# Stool metabolites in iron-loaded mice after 7 Gy irradiation versus unirradiated iron-loaded mice

Mice were first loaded with iron dextran, 50 mg of iron over two weeks. They were then given 7 Gy of caesium-137 total-body irradiation in two fractions 3 hours apart, or were not irradiated. Stool was profiled by reversed-phase LC-MS in positive mode. Because both groups were iron-loaded, the comparison isolates the effect of radiation in iron-overloaded animals.

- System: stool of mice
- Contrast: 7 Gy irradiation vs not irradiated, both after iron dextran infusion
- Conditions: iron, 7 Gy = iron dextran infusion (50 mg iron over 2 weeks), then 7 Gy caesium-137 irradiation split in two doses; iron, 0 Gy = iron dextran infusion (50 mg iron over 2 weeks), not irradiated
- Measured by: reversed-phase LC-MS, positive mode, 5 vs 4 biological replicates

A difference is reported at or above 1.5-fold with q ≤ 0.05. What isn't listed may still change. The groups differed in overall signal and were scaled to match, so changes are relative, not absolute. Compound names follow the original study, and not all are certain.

Of 65 compounds tested, 4 were higher and none lower in “iron, 7 Gy” than in “iron, 0 Gy”.

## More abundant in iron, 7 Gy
Spermidine: 3.9x, 5/5 agree; Uric acid: 3.8x, 5/5 agree; CAR 4:0;DC: 1.9x, 5/5 agree; CAR 4:0: 1.9x, 5/5 agree.

Spermidine and uric acid, a product of purine breakdown, are both higher after irradiation, matching reported increases in polyamine and purine metabolites after radiation.